== Oryctolagus cuniculus RNA helicase (G1SN05) ==

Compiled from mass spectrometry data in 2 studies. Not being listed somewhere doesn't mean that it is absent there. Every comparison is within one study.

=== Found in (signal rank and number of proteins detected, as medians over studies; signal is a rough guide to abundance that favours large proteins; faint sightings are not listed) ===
  heart left ventricle: no. 370 of 4300 (1 study)
  liver (Oryctolagus cuniculus with Rabbit haemorrhagic disease virus): no. 240 of 1200 (1 study)
  liver: no. 250 of 1100 (1 study)